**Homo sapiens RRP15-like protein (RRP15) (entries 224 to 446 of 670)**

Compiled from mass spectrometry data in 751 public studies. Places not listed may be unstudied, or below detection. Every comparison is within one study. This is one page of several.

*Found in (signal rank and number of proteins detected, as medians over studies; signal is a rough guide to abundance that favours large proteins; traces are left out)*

- ChiPS4 cells  rank 2000 of 3900 (1 study)
- SW480 and SW620 cells  rank 2000 of 3700 (1 study)
- LS174T cells  rank 2300 of 4700 (2 studies, 2200 to 2300)
- metastatic pancreatic ductal adenocarcinoma tumor  rank 2700 of 7000 (1 study)
- LNCaP cells  rank 2600 of 6300 (5 studies, 1500 to 4400)
- AC16 cells (Homo sapiens with Severe acute respiratory syndrome coronavirus 2)  rank 2200 of 4400 (1 study)
- luminal progenitor cells  rank 2500 of 5800 (1 study)
- cerebral organoids  rank 2400 of 5400 (3 studies, 2300 to 4600)
- MAST109 cells  rank 3100 of 8700 (1 study)
- BT-20 cells  rank 3000 of 8100 (1 study)
- SW1463 cells  rank 3100 of 8600 (1 study)
- valve interstitial cells  rank 2900 of 7600 (1 study)
- skin tumor  rank 2700 of 6500 (1 study)
- HK-2 cells (Homo sapiens with Severe acute respiratory syndrome coronavirus 2)  rank 2200 of 4300 (1 study)
- H9 embryonic stem cells  rank 2300 of 4600 (1 study)
- breast tumor  rank 2200 of 4400 (2 studies, 2000 to 2500)
- THP-1 cells  rank 2600 of 5900 (12 studies, middle half 2000 to 2700)
- Caco-2 cells  rank 2500 of 5700 (4 studies, 1800 to 4000)
- AMO-1 cells  rank 2100 of 3900 (2 studies, 1000 to 3200)
- HK-2 cells  rank 2300 of 4600 (2 studies, 2000 to 2600)
- KMS-34 cells  rank 2300 of 4700 (1 study)
- umbilical vein endothelial cells  rank 2500 of 5600 (4 studies, 2000 to 3700)
- urothelial cells (Homo sapiens with BK polyomavirus)  rank 3000 of 7500 (1 study)
- iPSC-derived cardioids  rank 2300 of 4600 (1 study)
- Calu-3 cells (Homo sapiens with Severe acute respiratory syndrome coronavirus 2)  rank 3000 of 7400 (3 studies, 1800 to 3500)
- HFFF2 cells (Homo sapiens with Human betaherpesvirus 5)  rank 2800 of 6800 (1 study)
- hTERT RPE-1 cells  rank 2900 of 7100 (3 studies, 2400 to 3000)
- U1 cells (Homo sapiens with Human immunodeficiency virus 1)  rank 2800 of 6400 (1 study)
- HFFF-TERT fibroblasts (Homo sapiens with Vaccinia virus)  rank 2900 of 6900 (2 studies, 2800 to 3000)
- breast  rank 2700 of 5900 (1 study)
- oral squamous cell carcinoma  rank 2400 of 4600 (1 study)
- Mono-Mac-6 cells  rank 2700 of 6000 (1 study)
- lymphoblastoid cells  rank 1800 of 2700 (1 study)
- mammary epithelial and breast cancer cell lines  rank 2300 of 4300 (1 study)
- HUVEC-CS cells  rank 2700 of 5900 (1 study)
- urothelial cells  rank 3000 of 7500 (1 study)
- brain endothelial cells  rank 3200 of 8500 (1 study)
- HFFF-TERT fibroblasts  rank 2900 of 6900 (2 studies, 2800 to 3000)
- stem cell-derived cerebral organoids  rank 2600 of 5600 (1 study)
- Caki-1 cells  rank 2000 of 3400 (1 study)
- A549-ACE2 cells (Homo sapiens with Severe acute respiratory syndrome coronavirus 2)  rank 2700 of 5700 (3 studies, 2000 to 3200)
- HPNE cells  rank 2500 of 4900 (1 study)
- iPSC-derived myoblasts  rank 2700 of 5700 (1 study)
- A549 cells (Homo sapiens with Simian adenovirus Y25 with Severe acute respiratory syndrome coronavirus 2)  rank 2800 of 6400 (1 study)
- SET-2 cells  rank 2700 of 5900 (1 study)
- CD4+CCR6+ T cells  rank 2500 of 5000 (1 study)
- TIG-3 cells  rank 2900 of 6700 (1 study)
- IMR-32 cells  rank 2000 of 3200 (1 study)
- urothelial tumoroids  rank 2200 of 3800 (1 study)
- ME-1 cells  rank 2700 of 5800 (1 study)
- T cells  rank 2200 of 3900 (2 studies, 2000 to 2500)
- SK-OV-3 cells  rank 2400 of 4400 (2 studies, 2000 to 2800)
- iPSC-derived cardiomyocyte differentiation culture  rank 2400 of 4400 (1 study)
- HFFF-TERT fibroblasts (Homo sapiens with Human betaherpesvirus 5)  rank 3000 of 7000 (2 studies, 2600 to 3400)
- A549-ACE2 cells  rank 2700 of 5700 (3 studies, 2100 to 3300)
- midbrain organoids  rank 2900 of 6300 (1 study)
- A549-ACE2 cells (Homo sapiens with Severe acute respiratory syndrome-related coronavirus)  rank 2700 of 5700 (1 study)
- Hs 578T cells  rank 2700 of 5600 (2 studies, 2100 to 3400)
- NCI-H2030 cells  rank 2700 of 5600 (2 studies, 2700 to 2800)
- BJ-5ta cells  rank 2900 of 6400 (1 study)
- THP-1 macrophages (Homo sapiens with Vaccinia virus)  rank 3100 of 7200 (1 study)
- KM12C cells  rank 3000 of 6800 (1 study)
- 143B cells  rank 2500 of 4500 (1 study)
- NCI-H292 cells  rank 2800 of 6000 (1 study)
- KM12SM cells  rank 3000 of 6700 (1 study)
- SW48 cells  rank 2100 of 3400 (1 study)
- CaOV3 cells  rank 2600 of 5000 (1 study)
- pericytes (Homo sapiens with Severe acute respiratory syndrome coronavirus 2)  rank 3000 of 6500 (1 study)
- colorectal cancer organoids  rank 2900 of 6300 (2 studies, 2100 to 3800)
- RH36 cells  rank 2400 of 4300 (1 study)
- telencephalic organoids  rank 2800 of 5900 (1 study)
- MRC-5 cells  rank 2200 of 3500 (1 study)
- CD8+ CAR-T cells  rank 3000 of 6400 (1 study)
- OCI-Ly1 cells  rank 3300 of 7900 (1 study)
- MV4-11 cells  rank 3100 of 6700 (5 studies, 2000 to 4400)
- GAMG cells  rank 3200 of 7400 (1 study)
- mesangial cells  rank 3100 of 6800 (1 study)
- DKFZ-BT40 cells  rank 2800 of 5600 (1 study)
- melanoma cells  rank 3300 of 7400 (1 study)
- giant cell tumor of bone cells  rank 3200 of 7000 (1 study)
- kidney organoids  rank 2200 of 3500 (1 study)
- LPS141 cells  rank 3100 of 6600 (1 study)
- prostate tumor orthograft (Homo sapiens with Mus musculus)  rank 2100 of 3100 (1 study)
- HBEC3-KT cells  rank 2600 of 4600 (1 study)
- pericytes (Homo sapiens with Human immunodeficiency virus 1 with Severe acute respiratory syndrome coronavirus 2)  rank 3100 of 6500 (1 study)
- AC16 cells  rank 3100 of 6500 (2 studies, 2500 to 3700)
- neural stem cells  rank 3500 of 8400 (2 studies)
- tumor pericytes  rank 2900 of 5600 (1 study)
- SNU-387 cells  rank 3100 of 6300 (2 studies, 2800 to 3300)
- Ramos cells  rank 3100 of 6600 (3 studies, 2700 to 3800)
- osteosarcoma cells  rank 3300 of 7100 (1 study)
- renal proximal tubular epithelial cells  rank 3400 of 7500 (1 study)
- kidney endothelial cells  rank 3600 of 8500 (1 study)
- UT-7 cells  rank 3000 of 5900 (1 study)
- activated CD4+ T cells  rank 2300 of 3400 (1 study)
- ERα-CALUX cells  rank 2700 of 4700 (1 study)
- UM-UC-3 cells  rank 2800 of 5200 (1 study)
- DAOY cells  rank 3000 of 5900 (2 studies, 2800 to 3300)
- ovarian clear cell carcinoma cells  rank 3100 of 6100 (1 study)
- OCI-AML3 cells  rank 2600 of 4300 (3 studies, 1300 to 2800)
- granulosa cells  rank 3000 of 5700 (1 study)
- U251 cells  rank 3000 of 5700 (2 studies, 2200 to 3800)
- RPE1 cells  rank 2800 of 5100 (2 studies, 2700 to 2900)
- colorectal adenoma  rank 3100 of 6300 (2 studies, 3000 to 3300)
- TEX cells  rank 3300 of 6800 (1 study)
- LM2 cells  rank 3400 of 7400 (1 study)
- THP-1 cells (Homo sapiens with Semliki Forest virus)  rank 2800 of 4900 (1 study)
- OPM-2 cells  rank 3600 of 8100 (1 study)
- iPSC-derived cardiac cells  rank 3300 of 6800 (1 study)
- fibroblasts (Homo sapiens with human cytomegalovirus)  rank 3300 of 6600 (1 study)
- mammary xenograft tumor (Homo sapiens with Mus musculus)  rank 3600 of 8100 (1 study)
- OKF6/TERT1 cells  rank 2600 of 4100 (1 study)
- DKFZ-BT66 cells  rank 3000 of 5700 (1 study)
- cultured cancer cells  rank 3700 of 8300 (1 study)
- WM239A cells  rank 3400 of 7200 (1 study)
- PL-21 cells  rank 3100 of 5700 (1 study)
- jejunal enteroids  rank 3300 of 6700 (1 study)
- CD34+ hematopoietic stem/progenitor cells  rank 3400 of 7000 (1 study)
- lung endothelial cells  rank 3700 of 8500 (1 study)
- renal proximal tubular epithelial cells (Homo sapiens with BK polyomavirus)  rank 3500 of 7500 (1 study)
- iPSC-derived astrocytes  rank 3200 of 6100 (2 studies, 2900 to 3400)
- THP-1 macrophages  rank 2900 of 5200 (4 studies, 2500 to 3100)
- ARPE-19 cells  rank 3700 of 8300 (1 study)
- LP-1 cells  rank 3700 of 8100 (1 study)
- A1847 cells  rank 2700 of 4400 (1 study)
- IMR-90 cells  rank 3600 of 7500 (1 study)
- CCRF-CEM cells  rank 2500 of 3600 (1 study)
- mobilized peripheral blood CD34+ cells  rank 3800 of 8300 (1 study)
- cultured breast cell line  rank 3500 of 6900 (1 study)
- double-positive cells  rank 3200 of 5800 (1 study)
- SW1990 cells  rank 3500 of 7000 (1 study)
- kidney tubular epithelial cells  rank 4100 of 9200 (1 study)
- naive T cells  rank 3100 of 5400 (1 study)
- endothelial colony forming cells  rank 3900 of 8300 (1 study)
- Merkel cell carcinoma xenograft tumor (Homo sapiens with Mus musculus)  rank 4400 of 11000 (1 study)
- cervical squamous cell carcinoma cells  rank 3400 of 6300 (1 study)
- H4 cells  rank 3100 of 5100 (1 study)
- neurons  rank 3300 of 5800 (1 study)
- liver endothelial cells  rank 4000 of 8400 (1 study)
- LS1034 cells  rank 3800 of 7900 (1 study)
- memory T cells  rank 3200 of 5500 (1 study)
- HSMM-C3 cells  rank 2800 of 4100 (1 study)
- SU.86.86 cells  rank 3900 of 7900 (1 study)
- Burkitt lymphoma tumor  rank 3000 of 4900 (1 study)
- leukemic stem/progenitor cells  rank 3900 of 7800 (1 study)
- AML cells  rank 3400 of 6200 (2 studies, 3300 to 3500)
- cardiac endothelial cells  rank 4000 of 8400 (1 study)
- ML-2 cells  rank 3400 of 5800 (1 study)
- medulloblastoma  rank 4000 of 8200 (1 study)
- blood outgrowth endothelial cells  rank 4000 of 8300 (1 study)
- glioma stem cells  rank 4100 of 8500 (2 studies, 3400 to 4800)
- KURAMOCHI cells  rank 3100 of 5100 (1 study)
- A673 cells  rank 3500 of 6300 (1 study)
- PNT1A cells  rank 3200 of 5300 (1 study)
- HPAF-II cells  rank 3100 of 4900 (1 study)
- EOL-1 cells  rank 3400 of 5900 (1 study)
- brain microvascular endothelial cells  rank 3100 of 4900 (5 studies, 2300 to 4000)
- bone marrow mesenchymal stem cells  rank 3700 of 7100 (1 study)
- medulloblastoma tumor  rank 4000 of 8300 (1 study)
- NT2-D1 cells  rank 3100 of 5000 (1 study)
- colorectal tumor  rank 4000 of 8000 (2 studies, 3100 to 4900)
- intracellular in epithelial cells (Pseudomonas aeruginosa with Homo sapiens)  rank 2900 of 4200 (1 study)
- dermal fibroblasts  rank 3600 of 6400 (3 studies, 2200 to 4400)
- HFF-1 cells (Homo sapiens with Human betaherpesvirus 5)  rank 3200 of 5100 (1 study)
- patient-derived tumoroids  rank 3700 of 6600 (1 study)
- HFFF-TERT fibroblasts (Homo sapiens with human cytomegalovirus)  rank 3400 of 5800 (1 study)
- bladder cancer cell lines  rank 3200 of 4900 (1 study)
- HFFF2 cells  rank 3700 of 6700 (1 study)
- A549 cells (Homo sapiens with Influenza B virus)  rank 3300 of 5300 (1 study)
- A549-hACE2 cells (Homo sapiens with Severe acute respiratory syndrome coronavirus 2)  rank 3700 of 6700 (1 study)
- colon organoids  rank 3900 of 7500 (1 study)
- exocrine pancreas  rank 3500 of 5800 (2 studies, 3000 to 4100)
- KBM-7 cells  rank 4000 of 7500 (1 study)
- A549-hACE2 cells  rank 3800 of 6700 (1 study)
- skin fibroblasts  rank 3600 of 5700 (3 studies, 2500 to 4000)
- peripheral blood AML blasts  rank 3500 of 5500 (1 study)
- AsPC-1 cells  rank 3900 of 6700 (1 study)
- OE33 cells  rank 3500 of 5500 (1 study)
- pericytes  rank 3900 of 6500 (1 study)
- testis  rank 3700 of 5700 (1 study)
- lung tumor  rank 4000 of 6800 (2 studies, 3500 to 4600)
- iPSC-derived neurons  rank 4100 of 6900 (3 studies, 1600 to 5200)
- peripheral blood leukemia cells  rank 3700 of 5600 (3 studies, 3400 to 3700)
- iPSC-derived retinal pigment epithelium  rank 4300 of 7600 (1 study)
- ovarian tumor  rank 4500 of 8100 (2 studies, 4400 to 4600)
- induced neurons  rank 4500 of 8100 (2 studies, 3200 to 5800)
- lung  rank 4900 of 9800 (2 studies, 4400 to 5400)
- D283 Med cells  rank 5000 of 9600 (1 study)
- iPSC-derived neural cells  rank 4700 of 8300 (1 study)
- iPSC-derived astrocytes (Homo sapiens with JC polyomavirus)  rank 4500 of 7600 (1 study)
- tumor  rank 4100 of 6200 (1 study)
- HPAC cells  rank 4100 of 6100 (1 study)
- skin organoid epidermis  rank 4400 of 7100 (1 study)
- esophagus  rank 4100 of 6000 (1 study)
- OECM-1 cells  rank 4400 of 6700 (1 study)
- jejunal mucosa  rank 4300 of 6400 (1 study)
- glioblastoma cells  rank 5100 of 8700 (2 studies, 3300 to 6900)
- choroid plexus organoids  rank 4400 of 6300 (1 study)
- osteoblasts  rank 4700 of 7100 (1 study)
- liver sinusoidal endothelial cells  rank 4700 of 6800 (1 study)
- MCF7 and T47D cells  rank 4900 of 7400 (1 study)
- prostate cancer organoids  rank 4800 of 7100 (1 study)
- TT cells  rank 5200 of 8100 (1 study)
- iPSC-derived neuronal cells  rank 5100 of 7600 (1 study)
- lentoid bodies  rank 5500 of 8700 (1 study)
- iPSC-derived macrophages  rank 6100 of 9100 (1 study)

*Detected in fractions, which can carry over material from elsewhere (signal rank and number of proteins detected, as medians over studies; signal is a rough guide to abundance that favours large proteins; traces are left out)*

- HCT116 cells, nucleoli  rank 38 of 970 (1 study)
- HEK293T cells, microsomes  rank 300 of 6400 (1 study)
- HEK293 cells, chromatin  rank 350 of 4500 (1 study)
- Huh7 cells, nucleus  rank 410 of 4200 (1 study)
- HEK293 cells, Sarkosyl-soluble fraction  rank 500 of 3300 (1 study)
- U2OS cells, chromatin  rank 580 of 4400 (2 studies, 510 to 660)
- coronary artery endothelial cells, nucleus  rank 300 of 1200 (1 study)
- RPE1 cells, chromatin  rank 770 of 4600 (1 study)
- foreskin fibroblasts, nucleus  rank 850 of 4500 (1 study)
- HEK293 cells, nucleoplasm  rank 790 of 3400 (1 study)
- HEK293F cells, nucleus  rank 1100 of 5100 (1 study)
- fibroblasts, nucleus (Homo sapiens with Murine respirovirus)  rank 1400 of 6600 (1 study)
- HCT116 cells, nucleus  rank 1000 of 3700 (2 studies, 740 to 1300)
- fibroblasts, nucleus  rank 1500 of 6600 (1 study)
- MDA-MB-231 cells, nucleus  rank 1400 of 4600 (1 study)
- naive pluripotent stem cells, chromatin  rank 1500 of 5600 (1 study)

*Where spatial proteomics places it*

- nucleus  U2OS cells, NCI-H1568 cells, NCI-H1975 cells, NCI-H2009 cells, NCI-H727 cells, Flp-In 293 cells, THP-1 cells, iNeurons, CFBE41o- cells